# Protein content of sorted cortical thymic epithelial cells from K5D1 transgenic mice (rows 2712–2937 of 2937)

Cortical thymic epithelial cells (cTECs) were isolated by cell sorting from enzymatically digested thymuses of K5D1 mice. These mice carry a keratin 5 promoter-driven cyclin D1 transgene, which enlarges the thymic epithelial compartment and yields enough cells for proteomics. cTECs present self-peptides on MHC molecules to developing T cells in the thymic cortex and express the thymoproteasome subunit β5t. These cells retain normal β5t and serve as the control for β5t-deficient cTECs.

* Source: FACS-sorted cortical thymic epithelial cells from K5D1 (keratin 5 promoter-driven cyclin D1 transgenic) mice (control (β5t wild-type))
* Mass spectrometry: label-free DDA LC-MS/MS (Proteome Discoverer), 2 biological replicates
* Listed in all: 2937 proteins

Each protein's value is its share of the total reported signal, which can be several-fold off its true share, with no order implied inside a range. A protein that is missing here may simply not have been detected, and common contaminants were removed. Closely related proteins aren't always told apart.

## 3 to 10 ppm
Bmp2k [Q91Z96]; Cd200 [O54901]; Cert1 [Q9EQG9]; Coq3 [Q8BMS4]; Dcakd [Q8BHC4]; Dnajc7 [Q9QYI3]; Dnase2 [P56542]; Eif4g3 [Q80XI3]; Galns [Q571E4]; Gbp5 [Q8CFB4]; Hccs [P53702]; Lmod1 [Q8BVA4]; Mark3 [Q03141]; Mocs1 [Q5RKZ7]; Mon2 [Q80TL7]; Mtnd4 [P03911]; Nelfcd [Q922L6]; Parp14 [Q2EMV9]; Plscr3 [Q9JIZ9]; Pnpla8 [Q8K1N1].
Rbm28 [Q8CGC6]; Rufy1 [Q8BIJ7]; S100a1 [P56565]; Scarf2 [P59222]; Vps26c [O35075]; Vwa8 [Q8CC88]; Znf638 [Q61464].

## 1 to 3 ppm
5730455P16Rik [Q9CYI0]; Aars2 [Q14CH7]; Actg2 [P63268]; Actr10 [Q9QZB7]; Adar [Q99MU3]; Adarb1 [Q91ZS8]; Aifm2 [Q8BUE4]; Akap8l [Q9R0L7]; Arhgap5 [P97393].
Ascc3 [E9PZJ8]; Avil [O88398]; Bysl [O54825]; Ccdc91 [Q9D8L5]; Ccny [Q8BGU5]; Cd40 [P27512]; Cdc42bpg [Q80UW5]; Cdk17 [Q8K0D0]; Cdk9 [Q99J95].
Cdkn2aip [Q8BI72]; Cdkn2c [Q60772]; Chid1 [Q922Q9]; Chmp2b [Q8BJF9]; Clip1 [Q922J3]; Clybl [Q8R4N0]; Cog1 [Q9Z160]; Col6a1 [Q04857]; Comtd1 [Q8BIG7].
Cradd [O88843]; Crat [P47934]; Crebbp [P45481]; Cryzl2 [Q3UNZ8]; Cwc22 [Q8C5N3]; Daam1 [Q8BPM0]; Dgka [O88673]; Diablo [Q9JIQ3]; Dlg3 [P70175].
Dnajb6 [O54946]; Dnajc2 [P54103]; Dpp4 [P28843]; Dynll1 [P63168]; Efr3a [Q8BG67]; Ehd2 [Q8BH64]; Ehmt1 [Q5DW34]; Eif2b1 [Q99LC8]; Eif5a2 [Q8BGY2].
Elp2 [Q91WG4]; Emc3 [Q99KI3]; Endog [O08600]; Ergic2 [Q9CR89]; Erlin1 [Q91X78]; Exoc1 [Q8R3S6]; Exosc8 [Q9D753]; Gas6 [Q61592]; Gga2 [Q6P5E6].
Git2 [Q9JLQ2]; Gna14 [P30677]; Gnl2 [Q99LH1]; Gpx3 [P46412]; Gtf3c1 [Q8K284]; Gtpbp1 [O08582]; Hdac3 [O88895]; Hk2 [O08528]; Hsbp1 [Q9CQZ1].
Htatsf1 [Q8BGC0]; Irf2bp2 [E9Q1P8]; Kpna6 [O35345]; Lactb [Q9EP89]; Lig3 [P97386]; Limch1 [Q3UH68]; Lonp2 [Q9DBN5]; Lrpap1 [P55302]; Lrrc40 [Q9CRC8].
Luzp1 [Q8R4U7]; Lyn [P25911]; Map2 [P20357]; Maz [P56671]; Mbd3 [Q9Z2D8]; Med1 [Q925J9]; Micall1 [Q8BGT6]; Mlf2 [Q99KX1]; Mrpl21 [Q9D1N9].
Mrto4 [Q9D0I8]; Myadm [O35682]; Ncaph [Q8C156]; Npm3 [Q9CPP0]; Nup210 [Q9QY81]; Parn [Q8VDG3]; Pcid2 [Q8BFV2]; Phf2 [Q9WTU0]; Phip [Q8VDD9].
Pi4ka [E9Q3L2]; Pik3r4 [Q8VD65]; Plxna1 [P70206]; Ppp1r10 [Q80W00]; Prrc2a [Q7TSC1]; Ptcd3 [Q14C51]; Qrich1 [Q3UA37]; Rab43 [Q8CG50]; Rabep2 [Q91WG2].
Rabgap1 [A2AWA9]; Rbm17 [Q8JZX4]; Rcbtb2 [Q99LJ7]; Rfc4 [Q99J62]; Rnmt [Q9D0L8]; Rtf1 [A2AQ19]; Rtp4 [Q9ER80]; S100a6 [P14069]; Serpina3f [Q80X76].
Serpina3m [Q03734]; Shc1 [P98083]; Sil1 [Q9EPK6]; Slc12a7 [Q9WVL3]; Slc16a1 [P53986]; Slc27a1 [Q60714]; Srsf4 [Q8VE97]; Ssu72 [Q9CY97]; Stat5a [P42230].
Ston2 [Q8BZ60]; Syne2 [Q6ZWQ0]; Tax1bp1 [Q3UKC1]; Tbc1d17 [Q8BYH7]; Tbc1d9b [Q5SVR0]; Tbce [Q8CIV8]; Tecpr1 [Q80VP0]; Tia1 [P52912]; Tmed3 [Q78IS1].
Tmx4 [Q8C0L0]; Toe1 [Q9D2E2]; Tp53rkb [Q99PW4]; Trappc13 [Q3TIR1]; Trmt1l [A2RSY6]; Trmt61a [Q80XC2]; Txndc15 [Q6P6J9]; Uaca [Q8CGB3]; Ube2d2 [P62838].
Uqcc1 [Q9CWU6]; Usp19 [Q3UJD6]; Utp3 [Q9JI13]; Vav1 [P27870]; Vps37a [Q8CHS8]; Wasf1 [Q8R5H6]; Wdr26 [Q8C6G8]; Xrcc1 [Q60596]; Zc3h13 [E9Q784].
Zc3h4 [Q6ZPZ3]; Zfx [P17012].

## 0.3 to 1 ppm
Ankrd17 [Q99NH0]; Arid1a [A2BH40]; Bcam [Q9R069]; Bckdk [O55028]; C030006K11Rik [Q8VE95]; Ces1d [Q8VCT4]; Chmp3 [Q9CQ10]; Cops7b [Q8BV13]; Crocc [Q8CJ40]; Ddx59 [Q9DBN9]; Drap1 [Q9D6N5]; Epb41 [P48193]; Evl [P70429]; Fam83b [Q0VBM2]; Gatad2a [Q8CHY6]; Gnl3 [Q8CI11]; H2-Q10 [P01898]; H2bc1 [P70696]; IntS13 [Q8QZV7]; Ints7 [Q7TQK1]; Itga1 [Q3V3R4]; Kat7 [Q5SVQ0]; Lamb2 [Q61292].
Larp7 [Q05CL8]; Mad1l1 [Q9WTX8]; Mepce [Q8K3A9]; Micall2 [Q3TN34]; Mre11 [Q61216]; Mrps22 [Q9CXW2]; Nemf [Q8CCP0]; Nipbl [Q6KCD5]; Otud7b [B2RUR8]; Pcnt [P48725]; Rhoc [Q62159]; Sbf1 [Q6ZPE2]; Sdk2 [Q6V4S5]; Selenoo [Q9DBC0]; Serpina3n [Q91WP6]; Slc12a2 [P55012]; Slc25a51 [Q5HZI9]; Strbp [Q91WM1]; Sytl1 [Q99N80]; Tanc1 [Q0VGY8]; Tubb4a [Q9D6F9]; Ube4a [E9Q735]; Usp47 [Q8BY87].
Utp18 [Q5SSI6]; Xpo5 [Q924C1].

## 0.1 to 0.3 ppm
Chd1 [P40201]; Llgl1 [Q80Y17]; Stk24 [Q99KH8]; Vps33b [P59016]; Zc3h11a [Q6NZF1].